# Bos taurus MSLN – Mesothelin

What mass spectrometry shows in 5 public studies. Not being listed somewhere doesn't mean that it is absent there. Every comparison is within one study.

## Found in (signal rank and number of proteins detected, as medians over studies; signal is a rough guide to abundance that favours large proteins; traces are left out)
sperm  #310 of 1700 (1 study)
vitreous humor  #440 of 1200 (1 study)
endometrial epithelial cells  #930 of 1700 (1 study)

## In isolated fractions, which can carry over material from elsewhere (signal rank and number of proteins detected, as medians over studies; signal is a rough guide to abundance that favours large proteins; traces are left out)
seminal plasma, extracellular vesicles  #65 of 1800 (1 study)
uterine fluid, extracellular vesicles  #120 of 1600 (2 studies, 82 to 150)